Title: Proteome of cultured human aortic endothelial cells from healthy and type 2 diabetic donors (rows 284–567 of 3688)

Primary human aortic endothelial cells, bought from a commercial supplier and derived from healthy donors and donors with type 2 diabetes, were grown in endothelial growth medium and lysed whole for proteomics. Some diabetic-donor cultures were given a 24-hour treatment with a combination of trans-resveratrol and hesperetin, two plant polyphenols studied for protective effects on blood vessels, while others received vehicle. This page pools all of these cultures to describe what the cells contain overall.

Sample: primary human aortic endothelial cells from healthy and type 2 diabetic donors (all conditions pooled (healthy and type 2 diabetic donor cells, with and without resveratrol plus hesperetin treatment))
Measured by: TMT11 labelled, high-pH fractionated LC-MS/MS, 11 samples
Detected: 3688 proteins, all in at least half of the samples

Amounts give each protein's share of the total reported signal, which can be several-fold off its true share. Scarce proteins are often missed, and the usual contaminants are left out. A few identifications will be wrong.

Gene,Accession,Share (ppm)
RPS5,P46782,660
RPL15,P61313,660
CAVIN2,O95810,650
UGGT1,Q9NYU2,650
RPS12,P25398,650
RARS1,P54136,650
SH3BGRL3,Q9H299,650
RNH1,P13489,640
FDPS,P14324,640
HSD17B4,P51659,640
ARHGDIB,P52566,640
EPRS1,P07814,640
EZR,P15311,630
CTNNB1,P35222,630
RPL24,P83731,630
PSMA1,P25786,630
CNN3,Q15417,630
RPL26,P61254,620
SYNCRIP,O60506,620
AP2B1,P63010,620
FERMT3,Q86UX7,620
ADH5,P11766,620
CAPN2,P17655,620
BASP1,P80723,620
RHOA,P61586,620
CRIP2,P52943,620
CTSD,P07339,610
HSPA1A,V9GZ37,610
RPL37,P61927,610
KRT18,P05783,610
SERBP1,Q8NC51,610
CAND1,Q86VP6,600
RPLP2,P05387,600
ILF3,Q12906,600
SFPQ,P23246,600
PSME1,Q06323,600
RPS24,P62847,600
FABP5,Q01469,600
CDC37,Q16543,590
HNRNPA0,Q13151,590
RPL21,P46778,590
LAMC1,P11047,590
PRDX2,P32119,590
PRDX5,P30044,590
CAST,P20810,580
NONO,Q15233,580
PAFAH1B1,P43034,580
KTN1,Q86UP2,580
TXN,P10599,580
KRT7,P08729,580
SEC31A,O94979,580
GARS1,P41250,570
PSMA7,O14818,570
NUCB1,Q02818,570
ARCN1,P48444,570
RPS23,P62266,570
ALDH2,P05091,570
HADHB,P55084,570
DDX17,Q92841,570
COPG1,Q9Y678,560
JUP,P14923,560
RAC1/RAC3,P63000,560
LAMP1,P11279,560
ACAT1,P24752,560
MDH1,P40925,560
UCHL1,P09936,560
PA2G4,Q9UQ80,550
ALDH1A1,P00352,550
PTMA,P06454,550
HSPH1,Q92598,550
VPS35,Q96QK1,550
TPR,P12270,550
CLTA,P09496,550
CSE1L,P55060,540
GBE1,Q04446,540
MTHFD1,P11586,540
PALD1,Q9ULE6,540
DDX3X,O00571,530
CCN1,O00622,530
DDOST,P39656,530
CTSB,P07858,530
HLA-A,P04439,530
PRXL2A,Q9BRX8,530
RPL35A,P18077,520
DDX39B,Q13838,520
FH,P07954,520
COMT,P21964,520
SEPTIN7,Q16181,520
RPL32,P62910,520
RPL11,P62913,520
RPS17,P08708,520
EIF4B,P23588,520
ARPC1B,O15143,520
ATP5PD,O75947,520
PRDX3,P30048,510
SLC25A3,Q00325,510
YARS1,P54577,510
ETFA,P13804,510
AARS1,P49588,510
SOD1,P00441,500
AKR1B1,P15121,500
PSMD11,O00231,500
ITGAV,P06756,490
PSMA4,P25789,490
DDX1,Q92499,490
RPS25,P62851,490
MAP1B,P46821,490
ACO2,Q99798,480
RPS15A,I3L246,480
ATP2A2,P16615,480
PSMC2,P35998,480
PEBP1,P30086,480
CUL4B,Q13620,480
RPL19,P84098,470
PPP1CA,P62136,470
RPL23,P62829,470
ACTR2,P61160,470
RPL35,P42766,470
SCP2,P22307,470
COLGALT1,Q8NBJ5,460
RPL14,P50914,460
PSMD1,Q99460,460
DLST,P36957,450
CYCS,P99999,450
VARS1,P26640,450
RPL18,Q07020,450
AHCY,P23526,450
ABCE1,P61221,450
ANP32A,P39687,450
FTL,P02792,450
RPL10L,Q96L21,440
PITRM1,Q5JRX3,440
OGDH,Q02218,440
QARS1,P47897,440
H1-2,P16403,440
HEXA,P06865,440
PDLIM5,Q96HC4,440
NPEPPS,P55786,440
ACADVL,P49748,440
PPP2R1A,P30153,440
CD109,Q6YHK3,440
ITGA2,P17301,430
SHMT2,P34897,430
BZW1,Q7L1Q6,430
PTGES3,Q15185,430
ARPC5,O15511,430
DDB1,Q16531,430
DCTN1,Q14203,430
TPM1,P09493,430
SCARB2,Q14108,430
ARPC4,P59998,430
FKBP3,Q00688,430
PSMD2,Q13200,420
DARS1,P14868,420
ECE1,P42892,420
PLXND1,Q9Y4D7,420
IARS1,P41252,420
RPL29,P47914,420
MIF,P14174,420
PALM2AKAP2,Q9Y2D5,420
RAB5C,P51148,410
DBN1,Q16643,410
IDH2,P48735,410
EIF3B,P55884,410
XPO1,O14980,410
LMNB1,P20700,410
NASP,P49321,410
ERP29,P30040,410
USP14,P54578,400
PYGB,P11216,400
PSMC1,P62191,400
YBX1,P67809,400
SEPTIN2,Q15019,400
AHNAK2,Q8IVF2,400
HEXB,P07686,400
AP2A1,O95782,400
SET/SETSIP,Q01105,400
ERP44,Q9BS26,390
RAB6A,P20340,390
PLOD1,Q02809,390
HDGF,P51858,390
IPO5,O00410,390
YWHAH,Q04917,390
NIBAN2,Q96TA1,390
CAPZA1,P52907,390
ST13/ST13P5/ST13P4,P50502,390
MAPRE1,Q15691,390
ATP6V1A,P38606,390
PDLIM1,O00151,390
PTBP1,P26599,390
RPL9,P32969,380
EIF2S3/EIF2S3B,P41091,380
GART,P22102,380
LARS1,Q9P2J5,380
KARS1,Q15046,380
PSMD13,Q9UNM6,380
PSMA3,P25788,380
PSMC4,P43686,380
ANXA11,P50995,380
HNRNPH1,P31943,380
ARF1/ARF3,P84077,380
S100A13,Q99584,380
MYDGF,Q969H8,380
SERPINE1,P05121,380
ARHGAP18,Q8N392,380
EIF5B,O60841,380
DLD,P09622,370
ANP32B,Q92688,370
APMAP,Q9HDC9,370
DOCK9,Q9BZ29,370
KCTD12,Q96CX2,370
ANXA7,P20073,370
SRSF1,Q07955,370
CSRP1,P21291,370
KLC1,Q07866,370
ENG,P17813,370
PSMA6,P60900,370
MYO6,Q9UM54,370
DSTN,P60981,370
LTA4H,P09960,370
DCTN2,Q13561,370
EEF1D,P29692,370
DNM1L,O00429,370
PPA1,Q15181,370
ATP5PO,P48047,370
ATL3,Q6DD88,370
UTRN,P46939,360
LRRC59,Q96AG4,360
NCKAP1,Q9Y2A7,360
HNRNPAB,Q99729,360
UBE2N/UBE2NL,P61088,360
TRIM25,Q14258,360
YWHAB,P31946,350
CHMP4B,Q9H444,350
EIF3L,Q9Y262,350
HMGN2,P05204,350
SEC23A,Q15436,350
FLII,Q13045,350
MARCKS,P29966,350
KHDRBS1,Q07666,350
NUCKS1,Q9H1E3,350
MAPK1,P28482,350
HK1,P19367,350
RBBP4,Q09028,340
RANBP2,P49792,340
DDX5,P17844,340
USP5,P45974,340
GCN1,Q92616,340
NAPA,P54920,340
PRMT1,Q99873,340
RELA,Q04206,340
FERMT2,Q96AC1,340
DBI,P07108,340
RNPEP,Q9H4A4,340
SH3GL1,Q99961,340
SOD2,P04179,340
NID1,P14543,340
FUBP1,Q96AE4,330
PIR,O00625,330
ITGA5,P08648,330
HMGB2,P26583,330
ALDH18A1,P54886,330
MARS1,P56192,330
SNX6,Q9UNH7,330
CD59,P13987,330
TMED10,P49755,330
COTL1,Q14019,330
LUC7L2/FMC1,Q9Y383,330
BTF3,P20290,330
TARS1,P26639,330
FKBP9,O95302,330
RAB2A,P61019,330
NUDC,Q9Y266,330
NT5E,P21589,330
NF1,J3KSB5,330
UBE2L3,P68036,330
HNRNPL,P14866,330
LAMA4,Q16363,330
RPS29,P62273,330
RPN2,P04844,320
ALCAM,Q13740,320
ZYX,Q15942,320
SQOR,Q9Y6N5,320
PPP2R2A,P63151,320